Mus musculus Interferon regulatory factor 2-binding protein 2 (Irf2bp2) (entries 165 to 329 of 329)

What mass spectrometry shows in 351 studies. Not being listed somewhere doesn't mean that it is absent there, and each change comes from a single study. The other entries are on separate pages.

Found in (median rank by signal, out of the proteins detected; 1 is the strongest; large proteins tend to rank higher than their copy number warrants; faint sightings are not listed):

- aorta; rank 3100 of 4800 (1 study)
- cerebellum; rank 3700 of 6600 (5 studies, 3500 to 4600)
- liver; rank 3700 of 6600 (19 studies, middle half 2900 to 4200)
- marginal zone B cells; rank 3200 of 4900 (1 study)
- splenic marginal zone B cells; rank 3200 of 4900 (1 study)
- spinal cord neural stem cells; rank 3400 of 5400 (1 study)
- midbrain; rank 3300 of 5100 (1 study)
- neocortex; rank 3300 of 5100 (1 study)
- B16 cells; rank 3500 of 5600 (1 study)
- ileum; rank 3700 of 6100 (1 study)
- peritoneal mast cells; rank 3300 of 4700 (1 study)
- spinal cord macrophages; rank 4400 of 8400 (1 study)
- adipose tissue; rank 3900 of 6500 (1 study)
- astrocytes; rank 4000 of 6800 (2 studies, 3600 to 4500)
- subcutaneous adipose tissue; rank 3900 of 6200 (2 studies, 1900 to 5900)
- hypothalamus; rank 4000 of 6300 (2 studies, 3800 to 4100)
- round spermatids; rank 3600 of 5200 (1 study)
- cerebral cortex; rank 4100 of 6800 (3 studies, 4000 to 4900)
- gastruloids; rank 3700 of 5500 (1 study)
- embryo; rank 3800 of 5700 (1 study)
- pancreas; rank 4400 of 7400 (2 studies, 4000 to 4700)
- striatum; rank 4000 of 5800 (2 studies, 3400 to 4500)
- visceral adipose tissue; rank 4200 of 6300 (2 studies, 2600 to 5800)
- primary neurons; rank 5100 of 9200 (1 study)
- blood myeloid cells; rank 4200 of 6000 (1 study)
- forebrain; rank 4700 of 7600 (1 study)
- kidney tubules; rank 4400 of 6600 (1 study)
- thoracic aorta; rank 4900 of 7900 (1 study)
- gonadal white adipocytes; rank 5000 of 7600 (1 study)
- kidney glomerulus; rank 5800 of 8800 (1 study)

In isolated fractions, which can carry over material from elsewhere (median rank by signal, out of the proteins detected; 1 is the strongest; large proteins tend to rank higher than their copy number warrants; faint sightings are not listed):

- bone marrow-derived dendritic cells, phagosomes; rank 210 of 2300 (1 study)
- early differentiated embryonic stem cells, chromatin; rank 660 of 4200 (1 study)
- embryonic stem cells, chromatin; rank 910 of 5400 (2 studies, 720 to 1100)
- bone marrow, cytoplasm; rank 1100 of 7300 (1 study)
- RAW264.7 cells, phagosomes; rank 690 of 2800 (1 study)
- iKras PDAC cells, OOPS organic phase; rank 710 of 2600 (1 study)
- embryonic stem cells, nucleus; rank 1000 of 4900 (2 studies, 790 to 1200)
- epiblast stem cells, chromatin; rank 920 of 4000 (1 study)
- lung, nuclear extract; rank 1900 of 7400 (1 study)
- liver, nuclear extract; rank 1800 of 6500 (1 study)
- kidney, nuclear extract; rank 1900 of 7200 (1 study)
- bone marrow, membranes; rank 2100 of 8500 (1 study)

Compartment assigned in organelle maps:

- endoplasmic reticulum (UniProt gives cytoplasm and nucleus); cortical neurons, primary neurons

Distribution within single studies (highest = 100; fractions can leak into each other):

- microglia 100, cultured microglia 34, BV-2 cells 31
- large intestine 100, bone marrow 91, small intestine 85, spleen 71, down to brain 30
- paw skin 100, sciatic nerve 28, dorsal root ganglion 21, dorsal spinal cord 20
- fractions of neural stem cells: whole 100, cytosol 84, nucleus 49
- cerebellum 100, olfactory bulb 68, septum 59, frontal cortex 53, down to hippocampus 44

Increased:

- primary B cells from mouse lymph nodes | activated vs naive | 2.7-fold (n=3)
- B cells purified from lymph nodes of adult C57BL/6 mice | anti-CD40 (40 h) vs naive | 1.8-fold (n=3)
- B cells purified from lymph nodes of adult C57BL/6 mice | anti-CD40 + IL-4 (40 h) vs naive | 2-fold (n=3)
- B cells purified from lymph nodes of adult C57BL/6 mice | anti-IgM (40 h) vs naive | 1.6-fold (n=3)
- B cells purified from lymph nodes of adult C57BL/6 mice | anti-IgM + anti-CD40 (40 h) vs naive | 1.8-fold (n=3); this study has 2 more such comparisons
- decellularized extracellular matrix of colon from mice | DSS colitis day 80 vs healthy | 1.8-fold (n=5)
- corpus callosum of mice | lysolecithin lesion at 14 dpi vs no injection | 1.6-fold (n=5)
- chromatin purified by SPACE from 46C mouse embryonic stem cells | 2i + LIF medium vs serum + LIF medium | 1.8-fold (n=2)
- cultured mouse keratinocytes co-cultured with dermal fibroblasts | Foxn1 overexpression vs GFP control, both in normoxia | 1.5-fold
- cultured mouse keratinocytes co-cultured with dermal fibroblasts | Foxn1 overexpression vs GFP control, both in hypoxia | 1.5-fold
- liver of mice | CDAHFD vs regular chow | 1.9-fold (n=6)
- cytoplasmic fraction of livers from 3-month-old C57BL/6 mice | hepatocyte-specific Atg7 knockout vs control | 3.8-fold
- cytoplasmic fraction of livers from 3-month-old C57BL/6 mice | hepatocyte Atg7 knockout with p62 S351A vs control | 4.2-fold
- liver of mice | high-fat diet vs normal chow diet | 1.6-fold (n=8)
- NIH3T3 mouse fibroblast stable clones expressing human Erk1 | day 3 vs day 1 after plating, wild-type Erk1 | 1.6-fold (n=3)

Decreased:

- splenic B cells from Cd23-cre mice activated for 24 h on CD40L-expressing feeder cells with IL-4 | Eif4a1 knockout vs wild type | 1.8-fold (n=3)
- splenic CD23+ B cells from mice, purified and stimulated in vitro | TLR9 ligand added vs none, in wild-type B cells stimulated with anti-IgM and anti-CD40 | 1.4-fold (n=4)
- splenic CD23+ B cells from mice, purified and stimulated in vitro | TLR9 ligand added vs none, in Rock1 knockout B cells stimulated with anti-IgM and anti-CD40 | 1.4-fold (n=4)
- mouse Ba/F3 cells expressing FLT3-ITD with the insertion in the juxtamembrane domain | quizartinib (24 h) vs untreated | 1.7-fold (n=4)
- mouse Ba/F3 cells expressing FLT3-ITD with the insertion in the tyrosine kinase domain | quizartinib (24 h) vs untreated | 1.8-fold (n=4)
- cytoplasmic fraction of bone marrow cells from INR leukemic mice co-cultured with bone marrow endothelial cells | Compound 27 Elovl1 inhibitor (5 days) vs vehicle | 1.6-fold (n=3)
- brain of C57BL/6J mice | 4 weeks vs 1 week of age | 1.7-fold (n=9)
- primary cortical neurons cultured from E16.5 C57BL/6 mouse embryos | NMDA-induced chemical LTD vs untreated | 1.4-fold (n=4)
- cultured dorsal root ganglion explants of adult wild-type mice | oxaliplatin (50 uM, 48 h) vs vehicle | 1.7-fold (n=4)
- cultured dorsal root ganglion explants of adult wild-type mice | oxaliplatin (25 uM, 48 h) vs vehicle | 1.5-fold (n=4)
- mouse embryonic fibroblasts and early iPSC colonies during reprogramming with Yamanaka factors | CYLD-deficient vs wild-type, day 4 of reprogramming | 1.6-fold (n=3)
- mouse embryonic fibroblasts and early iPSC colonies during reprogramming with Yamanaka factors | day 3 vs day 0 of reprogramming, wild-type | 4.1-fold (n=3)
- mouse embryonic fibroblasts and early iPSC colonies during reprogramming with Yamanaka factors | day 3 vs day 0 of reprogramming, CYLD-deficient | 2.1-fold (n=3)
- mouse embryonic stem cells (E14TG2a) differentiated towards epiblast-like cells | 48 h of epiblast-like cell induction vs untreated | 2.3-fold (n=4)
- mouse embryonic stem cells (E14TG2a) differentiated towards epiblast-like cells | 72 h of epiblast-like cell induction vs untreated | 2.4-fold (n=4)
- mouse E14Tg2a embryonic stem cells | serum/LIF steady state vs 2iL ground state | 1.6-fold (n=3)
- mouse E14Tg2a embryonic stem cells | 2iL to serum/LIF for 3 days vs 2iL | 1.9-fold (n=3)
- mouse E14Tg2a embryonic stem cells | 2iL to serum/LIF for 7 days vs 2iL | 2.1-fold (n=3)
- mouse embryonic stem cell-derived gastruloids | 72 h vs 0 h | 1.7-fold (n=3)
- neutrophils differentiated from mouse Hoxb8 cells for 4 days vs mouse Hoxb8 cell-derived progenitors, before differentiation | day 4 neutrophils vs day 0 progenitors, control cells | 3.7-fold (n=3)
- mini-gut organoids grown from mouse Lgr5+ intestinal stem cells in Matrigel | differentiated enterocyte-like state (Wnt inhibition with IWP-2) vs crypt-like state (Wnt stimulation with CHIR99021) | 2-fold (n=3)
- mini-gut organoids grown in Matrigel from mouse Lgr5+ intestinal stem cells | differentiated (Wnt inhibition, IWP-2) vs crypt-like (Wnt stimulation, CHIR99021) | 2-fold (n=3)
- kidney of C57BL/6J mice | 4 weeks vs 1 week of age | 2.1-fold (n=10)
- leukemia stem cell-enriched GFP+Kit+ bone marrow cells from mice transplanted with LSK cells transduced with an oncogene | AML1-ETO-driven vs MLL-AF9-driven leukemia | 2.3-fold (n=4)
- macrophages differentiated in culture from mouse Hoxb8 progenitors with M-CSF | LPS (100 ng/ml, 24 h) vs untrained | 1.5-fold (n=4)
- mouse NIH-3T3 fibroblasts | valinomycin vs vehicle | 2.3-fold (n=3)
- oocytes isolated from mouse ovaries | postnatal day 5 vs day 2 | 5-fold (n=6)
- oocytes isolated from mouse ovaries | postnatal day 10 vs day 5 | quantified only in P5 (n=6)
- pancreatic islets of female mice | beta-cell Vps41 knockout vs floxed control | 1.6-fold (n=3)
- primary myoblasts isolated from mouse gastrocnemius muscle and expanded in culture | ERK inhibitor (24 h) vs DMSO | 3.2-fold (n=3)
- RAW264.7-Dox-Cas9 mouse macrophage cells with Cas9 induced by doxycycline | LPS vs untreated, in ROSA control knockout cells | 1.5-fold (n=3)
- sorted male germ cells from mouse testis | zygotene vs leptotene spermatocytes | 8.1-fold (n=3)

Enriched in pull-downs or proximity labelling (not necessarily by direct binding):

- DNA pull-downs from nuclear extracts of mouse 38B9 pre-B lymphoma cells | wild-type Emu enhancer bait vs Emu enhancer with reversed CORE sequence bait | 3.7-fold (n=6)

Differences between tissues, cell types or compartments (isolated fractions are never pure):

- Mus musculus bone marrow monocytes | CD11b-high vs CD11b-low precursors, both from control mice | 1.6-fold lower (n=4)
- Mus musculus | isolated brain endothelial cells vs full brain tissue | 2.8-fold higher (n=4)
- Mus musculus | cerebellum vs frontal cortex | 1.7-fold higher (n=8)
- Mus musculus | GFP-positive interneurons vs GFP-negative cells, both sham | 2.2-fold lower (n=6)
- Mus musculus | Lgr5-high cells vs Lgr5-low cells | 1.5-fold higher (n=12)
- Mus musculus nuclear extract | lung vs liver, ZT10 | 2.4-fold higher (n=3)
- mouse neural stem cells | nucleus vs whole cell input | 2-fold lower (n=4)
- mouse neural stem cells | nucleus vs cytosol | 1.7-fold lower (n=4)
- Mus musculus | pDC vs cDC1 | 4.2-fold higher (n=4)
- Mus musculus | pDC vs cDC2 | 2.4-fold higher (n=4)

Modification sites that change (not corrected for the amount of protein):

- S169 phosphorylation (E9Q1P8): mouse 3T3-L1 adipocytes differentiated in culture | chronic insulin vs untreated, both insulin-stimulated | 1.5-fold higher (n=4)
- S169 phosphorylation (E9Q1P8): mouse embryonic stem cells (E14TG2a) differentiated towards epiblast-like cells | 72 h of epiblast-like cell induction vs untreated | 2.3-fold lower (n=4)
- S169 phosphorylation (E9Q1P8): liver of adult male fasted mice with inducible hepatocyte-specific Lkb1 deletion or Cre-negative Lkb1 flox littermate controls | hepatocyte Lkb1 knockout vs wild type, fasted | 5.8-fold lower (n=4)
- S169 phosphorylation (E9Q1P8): mouse NIH3T3 cell clones stably expressing human Erk1 | day 3 vs day 1 after plating, Erk1 R84H | 2.3-fold lower (n=3)
- S169 phosphorylation (E9Q1P8): mouse NIH3T3 cell clones stably expressing human Erk1 | BVD-523 vs no inhibitor, Erk1 R84S, day 3 | 3.5-fold lower (n=3)
- S226 phosphorylation (E9Q1P8): mouse Ba/F3 pro-B cells expressing JAK2 V617F | Ybx1 shRNA knockdown vs non-targeting shRNA | 1.7-fold lower (n=4)
- S226 phosphorylation (E9Q1P8): ULK1/ULK2 double knockout mouse embryonic fibroblasts | HBSS starvation (1 h) vs fed DMEM, in ULK1-re-expressing cells | 2.2-fold lower (n=5)
- S226 phosphorylation (E9Q1P8): mouse NIH3T3 cell clones stably expressing human Erk1 | day 3 vs day 1 after plating, Erk1 R84H | 3.8-fold lower (n=3)
- S226 phosphorylation (E9Q1P8): mouse NIH3T3 cell clones stably expressing human Erk1 | BVD-523 vs no inhibitor, Erk1 R84S, day 3 | 7.8-fold lower (n=3)
- S229 phosphorylation (E9Q1P8): mouse Ba/F3 pro-B cells expressing JAK2 | ruxolitinib and EPO vs EPO alone, wild-type JAK2 | quantified only in WT EPO (n=4)
- S250 phosphorylation (E9Q1P8): mouse 3T3-L1 adipocytes differentiated in culture | chronic insulin vs untreated, both insulin-stimulated | 1.6-fold higher (n=4)
- S250 phosphorylation (E9Q1P8): mouse Ba/F3 pro-B cells expressing JAK2 | ruxolitinib and EPO vs EPO alone, wild-type JAK2 | 1.7-fold higher (n=4)
- S250 phosphorylation (E9Q1P8): mouse Ba/F3 pro-B cells expressing JAK2 V617F | MEK inhibitor vs DMSO | 1.6-fold higher (n=4)
- S300 phosphorylation (E9Q1P8): mouse 3T3-L1 adipocytes differentiated in culture | antimycin A vs untreated, both insulin-stimulated | 3.8-fold lower (n=4)
- S343 phosphorylation (E9Q1P8): mouse 3T3-L1 adipocytes differentiated in culture | chronic insulin vs untreated, both insulin-stimulated | 1.6-fold higher (n=4)
- S343 phosphorylation (E9Q1P8): mouse Ba/F3 pro-B cells expressing JAK2 | EPO vs untreated, wild-type JAK2 | 1.5-fold lower (n=4)
- S343 phosphorylation (E9Q1P8): mouse Ba/F3 pro-B cells expressing JAK2 | ruxolitinib and EPO vs EPO alone, wild-type JAK2 | 1.7-fold higher (n=4)
- S343 phosphorylation (E9Q1P8): mouse NIH3T3 cell clones stably expressing human Erk1 | day 3 vs day 1 after plating, Erk1 R84H | 2.2-fold higher (n=3)
- S343 phosphorylation (E9Q1P8): mouse NIH3T3 cell clones stably expressing human Erk1 | day 3 vs day 1 after plating, Erk1 R84S | 2.1-fold higher (n=3)
- S382 phosphorylation (E9Q1P8): mouse Ba/F3 pro-B cells expressing JAK2 | EPO vs untreated, wild-type JAK2 | 2-fold lower (n=4)
- S382 phosphorylation (E9Q1P8): mouse Ba/F3 pro-B cells expressing JAK2 | ruxolitinib and EPO vs EPO alone, wild-type JAK2 | 2.6-fold higher (n=4)
- S389 phosphorylation (E9Q1P8): mouse 3T3-L1 adipocytes differentiated in culture | chronic insulin vs untreated, both insulin-stimulated | 1.7-fold higher (n=4)
- S438 phosphorylation (E9Q1P8): mouse 3T3-L1 adipocytes differentiated in culture | insulin (100 nM, 10 min) vs no insulin, in MPQ-treated cells | 2.6-fold higher (n=4)
- S438 phosphorylation (E9Q1P8): mouse Ba/F3 cells expressing FLT3-ITD with the insertion in the tyrosine kinase domain | quizartinib (24 h) vs untreated | 2.3-fold lower (n=4)
- S438 phosphorylation (E9Q1P8): Erk1-knockout, Erk2-null mouse embryonic stem cells expressing analogue-sensitive Erk2 Q103A and inducible cRAF-ErT2 | 1-NM-PP1 vs DMSO pretreatment, both with 4OHT induction | 1.8-fold lower (n=3)
- S438 phosphorylation (E9Q1P8): mouse NIH3T3 cell clones stably expressing human Erk1 | day 3 vs day 1 after plating, wild-type Erk1 | 2.4-fold higher (n=3)
- S438 phosphorylation (E9Q1P8): mouse NIH3T3 cell clones stably expressing human Erk1 | day 3 vs day 1 after plating, Erk1 R84H | 2.8-fold higher (n=3)
- S440 phosphorylation (E9Q1P8): 3T3-L1 adipocytes differentiated in culture from fibroblasts | insulin stimulation vs no insulin, both untreated | 1.9-fold lower (n=4)
- S440 phosphorylation (E9Q1P8): mouse 3T3-L1 adipocytes differentiated in culture | insulin (100 nM, 10 min) vs no insulin, in control cells | 2-fold lower (n=6)
- S440 phosphorylation (E9Q1P8): mouse 3T3-L1 adipocytes differentiated in culture | insulin (100 nM, 10 min) vs no insulin, in antimycin A-treated cells | 1.9-fold lower (n=4)
- S440 phosphorylation (E9Q1P8): mouse 3T3-L1 adipocytes differentiated in culture | chronic insulin vs untreated, both insulin-stimulated | 2.8-fold higher (n=4)
- S440 phosphorylation (E9Q1P8): mouse Ba/F3 pro-B cells expressing JAK2 | ruxolitinib and EPO vs EPO alone, wild-type JAK2 | 1.8-fold higher (n=4)
- S440 phosphorylation (E9Q1P8): mouse Ba/F3 pro-B cells expressing JAK2 V617F | MEK inhibitor vs DMSO | 3.5-fold higher (n=4)
- S440 phosphorylation (E9Q1P8): ULK1/ULK2 double knockout mouse embryonic fibroblasts | HBSS starvation (1 h) vs fed DMEM, in ULK1-re-expressing cells | 1.5-fold higher (n=5)
- S440 phosphorylation (E9Q1P8): Erk1-knockout, Erk2-null mouse embryonic stem cells expressing analogue-sensitive Erk2 Q103A and inducible cRAF-ErT2 | 4OHT induction of cRAF-ErT2 (2 h) vs non-induced, both with DMSO | 1.6-fold lower (n=3)
- S440 phosphorylation (E9Q1P8): hippocampus of adult male C57BL/6N mice | pilocarpine-induced status epilepticus vs mock treatment, both 4 h after, diazepam given to both | 1.9-fold lower (n=4)
- S443 phosphorylation (E9Q1P8): mouse 3T3-L1 adipocytes differentiated in culture | insulin (100 nM, 10 min) vs no insulin, in control cells | 3.3-fold lower (n=6)
- S443 phosphorylation (E9Q1P8): mouse 3T3-L1 adipocytes differentiated in culture | insulin (100 nM, 10 min) vs no insulin, in dexamethasone-treated cells | 1.9-fold lower (n=4)
- S443 phosphorylation (E9Q1P8): mouse 3T3-L1 adipocytes differentiated in culture | insulin (100 nM, 10 min) vs no insulin, in antimycin A-treated cells | 2-fold lower (n=4)
- S443 phosphorylation (E9Q1P8): mouse 3T3-L1 adipocytes differentiated in culture | chronic insulin vs untreated, both insulin-stimulated | 3.8-fold higher (n=4); this study has 2 more such comparisons
- S446 phosphorylation (E9Q1P8): mouse 3T3-L1 adipocytes differentiated in culture | dexamethasone vs untreated, both insulin-stimulated | 1300-fold higher (n=4)
- S446 phosphorylation (E9Q1P8): Erk1-knockout, Erk2-null mouse embryonic stem cells expressing analogue-sensitive Erk2 Q103A and inducible cRAF-ErT2 | 4OHT induction of cRAF-ErT2 (2 h) vs non-induced, both with DMSO | 1.5-fold lower (n=3)
- S71 phosphorylation (E9Q1P8): mouse Ba/F3 pro-B cells expressing JAK2 | ruxolitinib and EPO vs EPO alone, wild-type JAK2 | 1.6-fold lower (n=4)
- S71 phosphorylation (E9Q1P8): mouse Ba/F3 cells expressing FLT3-ITD with the insertion in the juxtamembrane domain | quizartinib (24 h) vs untreated | 1.8-fold lower (n=4)
- S71 phosphorylation (E9Q1P8): liver of mice | long-acting glucagon analogue vs vehicle, chow diet | 1.7-fold higher (n=4)
- T375 phosphorylation (E9Q1P8): mouse 3T3-L1 adipocytes differentiated in culture | insulin (100 nM, 10 min) vs no insulin, in control cells | 14-fold higher (n=6)
- T375 phosphorylation (E9Q1P8): mouse 3T3-L1 adipocytes differentiated in culture | insulin (100 nM, 10 min) vs no insulin, in TNF-treated cells | 9.7-fold higher (n=4)
- T375 phosphorylation (E9Q1P8): mouse 3T3-L1 adipocytes differentiated in culture | insulin (100 nM, 10 min) vs no insulin, in MPQ-treated cells | 17-fold higher (n=4)
- T375 phosphorylation (E9Q1P8): mouse 3T3-L1 adipocytes differentiated in culture | insulin (100 nM, 10 min) vs no insulin, in antimycin A-treated cells | 3.2-fold higher (n=4); this study has 2 more such comparisons
- T375 phosphorylation (E9Q1P8): mouse Ba/F3 pro-B cells expressing JAK2 | ruxolitinib and EPO vs EPO alone, wild-type JAK2 | 2.9-fold lower (n=4)
- T375 phosphorylation (E9Q1P8): mouse Ba/F3 pro-B cells expressing JAK2 V617F | MEK inhibitor vs DMSO | 3-fold lower (n=4)
- T375 phosphorylation (E9Q1P8): mouse embryonic stem cells (E14TG2a) differentiated towards epiblast-like cells | 72 h of epiblast-like cell induction vs untreated | quantified only in 0 min (n=4)
- T377 phosphorylation (E9Q1P8): mouse 3T3-L1 adipocytes differentiated in culture | insulin (100 nM, 10 min) vs no insulin, in control cells | 8.1-fold higher (n=6)
- T377 phosphorylation (E9Q1P8): mouse 3T3-L1 adipocytes differentiated in culture | insulin (100 nM, 10 min) vs no insulin, in TNF-treated cells | 9.5-fold higher (n=4)
- T377 phosphorylation (E9Q1P8): mouse 3T3-L1 adipocytes differentiated in culture | insulin (100 nM, 10 min) vs no insulin, in MPQ-treated cells | 12-fold higher (n=4)
- T377 phosphorylation (E9Q1P8): mouse 3T3-L1 adipocytes differentiated in culture | insulin (100 nM, 10 min) vs no insulin, in antimycin A-treated cells | 3.2-fold higher (n=4)
- T377 phosphorylation (E9Q1P8): mouse 3T3-L1 adipocytes differentiated in culture | antimycin A vs untreated, both unstimulated | 4.4-fold higher (n=4)
- T387 phosphorylation (E9Q1P8): mouse 3T3-L1 adipocytes differentiated in culture | insulin (100 nM, 10 min) vs no insulin, in control cells | 2.9-fold lower (n=6)
- T387 phosphorylation (E9Q1P8): mouse 3T3-L1 adipocytes differentiated in culture | chronic insulin vs untreated, both insulin-stimulated | 4-fold higher (n=4)